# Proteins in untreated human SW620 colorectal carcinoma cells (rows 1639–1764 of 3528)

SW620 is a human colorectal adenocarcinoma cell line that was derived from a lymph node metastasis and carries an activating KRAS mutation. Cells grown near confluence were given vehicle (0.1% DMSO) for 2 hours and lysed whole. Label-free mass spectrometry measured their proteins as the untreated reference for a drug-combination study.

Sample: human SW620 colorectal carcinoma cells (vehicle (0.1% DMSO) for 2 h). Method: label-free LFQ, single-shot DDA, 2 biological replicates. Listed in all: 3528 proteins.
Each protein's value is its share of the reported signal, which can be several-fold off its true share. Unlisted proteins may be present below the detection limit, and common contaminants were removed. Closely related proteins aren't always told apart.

symbol,accession,amount (ppm),found in
MEMO1,Q9Y316,51,2/2
LYPLA2,O95372,51,2/2
TIMM8A,O60220,51,2/2
AGMAT,Q9BSE5,51,2/2
HEBP2,Q9Y5Z4,51,2/2
NDUFV2,P19404,51,2/2
LPP,Q93052,51,2/2
BAX,Q07812,51,2/2
VAPA,Q9P0L0,51,2/2
CPT2,P23786,51,2/2
ACACA,Q13085,51,2/2
OGFR,Q9NZT2,51,2/2
NCOA5,Q9HCD5,51,2/2
RRP9,O43818,51,2/2
NIP7,Q9Y221,51,2/2
NCEH1,Q6PIU2,50,2/2
RRS1,Q15050,50,2/2
MSI2,Q96DH6,50,2/2
M6PR,P20645,50,2/2
MRPS18B,Q9Y676,50,2/2
ALDOC,P09972,50,2/2
PDXDC1,Q6P996,50,2/2
NOP10,Q9NPE3,50,2/2
NIPSNAP1,Q9BPW8,50,2/2
SPAG9,O60271,50,2/2
SH3GL1,Q99961,50,2/2
GPC4,O75487,50,2/2
QNG1,Q5T6V5,50,2/2
GMFB,P60983,50,2/2
ACY1,Q03154,50,2/2
LRPAP1,P30533,50,2/2
SLC25A10,Q9UBX3,50,2/2
GAA,P10253,50,2/2
CCDC124,Q96CT7,50,2/2
ZW10,O43264,50,2/2
RAB21,Q9UL25,49,2/2
FKBP10,Q96AY3,49,2/2
CTSA,P10619,49,2/2
UBE2A,P49459,49,2/2
PLAA,Q9Y263,49,2/2
NUP88,Q99567,49,2/2
PTPA,Q15257,49,2/2
PRPSAP1,Q14558,49,2/2
RIF1,Q5UIP0,49,1/2
ATP6V1G1,O75348,49,2/2
GAPVD1,Q14C86,49,2/2
PIR,O00625,49,2/2
RO60,P10155,49,2/2
SSR4,P51571,49,2/2
UBA3,Q8TBC4,48,2/2
MT-CO2,P00403,48,2/2
POLDIP3,Q9BY77,48,2/2
PPME1,Q9Y570,48,2/2
REXO2,Q9Y3B8,48,2/2
DYNC1LI2,O43237,48,2/2
STAT3,P40763,48,2/2
ANKRD17,O75179,48,2/2
BCAR1,P56945,48,2/2
SYNGR2,O43760,48,1/2
ZNRD2,O60232,48,2/2
FIP1L1,Q6UN15,48,2/2
PRIM1,P49642,47,2/2
ATRX,P46100,47,2/2
SRP9,P49458,47,1/2
MOB1A,Q9H8S9,47,2/2
APOBEC3B,Q9UH17,47,2/2
MYO1E,Q12965,47,2/2
PIP4K2C,Q8TBX8,47,2/2
ADD1,P35611,47,2/2
NOL9,Q5SY16,47,2/2
ACOT9,Q9Y305,47,2/2
COPS7A,Q9UBW8,47,2/2
DNAAF5,Q86Y56,47,2/2
UQCRH,P07919,47,2/2
MPHOSPH10,O00566,47,2/2
UTP4,Q969X6,46,2/2
UCK2,Q9BZX2,46,2/2
RNMT,O43148,46,2/2
DDAH2,O95865,46,2/2
SNX6,Q9UNH7,46,2/2
ARL8A,Q96BM9,46,2/2
TMEM165,Q9HC07,46,2/2
RPIA,P49247,46,2/2
COA6,Q5JTJ3,46,2/2
POLD2,P49005,46,2/2
NUDCD2,Q8WVJ2,46,2/2
COPS8,Q99627,46,2/2
RNF126,Q9BV68,46,2/2
TIMM9,Q9Y5J7,46,2/2
VAMP3,Q15836,46,2/2
SCO1,O75880,46,2/2
PCK2,Q16822,46,2/2
STARD10,Q9Y365,46,2/2
IK,Q13123,46,2/2
KIF11,P52732,46,2/2
NDRG3,Q9UGV2,46,2/2
NUP35,Q8NFH5,46,2/2
IGF2BP3,O00425,45,2/2
EEF1A2,Q05639,45,2/2
NMD3,Q96D46,45,2/2
TRA2A,Q13595,45,2/2
SDCBP,O00560,45,2/2
STT3B,Q8TCJ2,45,2/2
NDUFA10,O95299,45,2/2
ALDH16A1,Q8IZ83,45,2/2
PBK,Q96KB5,45,2/2
AARSD1,Q9BTE6,45,2/2
UTP15,Q8TED0,45,2/2
PGP,A6NDG6,45,2/2
HEXA,P06865,45,2/2
POLR2C,P19387,45,2/2
FKBP9,O95302,45,2/2
PRRC2A,P48634,45,2/2
PRCP,P42785,45,2/2
NDUFV1,P49821,45,2/2
CHMP5,Q9NZZ3,45,2/2
CAB39,Q9Y376,45,2/2
TIGAR,Q9NQ88,45,2/2
POFUT1,Q9H488,44,2/2
AP3M1,Q9Y2T2,44,2/2
NUP107,P57740,44,2/2
TXLNG,Q9NUQ3,44,2/2
CZIB,Q9NWV4,44,2/2
NT5DC1,Q5TFE4,44,2/2
GALNT7,Q86SF2,44,2/2
PPIL4,Q8WUA2,44,2/2